RIC3 acetylcholine receptor chaperone, isoform C (RIC-3), Drosophila melanogaster [Q9W2N4]

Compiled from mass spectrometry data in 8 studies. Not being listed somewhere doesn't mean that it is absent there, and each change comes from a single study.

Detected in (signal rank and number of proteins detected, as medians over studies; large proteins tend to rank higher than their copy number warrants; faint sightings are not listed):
whole body — no. 1300 of 4900 (2 studies, 960 to 1600)
female reproductive tract — no. 900 of 1700 (1 study)
head — no. 1700 of 5300 (3 studies, 1500 to 2600)
larva — no. 1800 of 5100 (2 studies, 800 to 2900)
prepupa — no. 2700 of 6900 (1 study)

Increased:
salm knockdown vs wild type — indirect flight muscles of adult Drosophila melanogaster — 4.2x (n=2)

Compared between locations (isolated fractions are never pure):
jump muscle vs flight muscle — Drosophila melanogaster — 3.8x higher (n=2)